== PC 16:0_22:2 ==

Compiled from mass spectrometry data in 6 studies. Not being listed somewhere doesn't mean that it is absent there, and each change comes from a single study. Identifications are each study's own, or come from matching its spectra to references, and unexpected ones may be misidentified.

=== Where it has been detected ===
* MDA-MB-231 cells (Homo sapiens) | 2 studies
* MCF-7 cells (Homo sapiens) | 1 study
* T-47D cells (Homo sapiens) | 1 study
* A549 cells (Homo sapiens) | 1 study
* embryonic fibroblasts (Mus musculus) | 1 study
* KPC cells (Mus musculus) | 1 study
* white adipose tissue (Myotis lucifugus) | 1 study

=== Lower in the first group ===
* human MCF-7 breast cancer cells | giredestrant (1 nM, 7 days) vs DMSO | 2-fold (n=4)
* human T-47D breast cancer cells | palbociclib (200 nM, 7 days) vs DMSO | 1.7-fold (n=4)
* human T-47D breast cancer cells | giredestrant plus palbociclib (7 days) vs DMSO | 2.3-fold (n=4)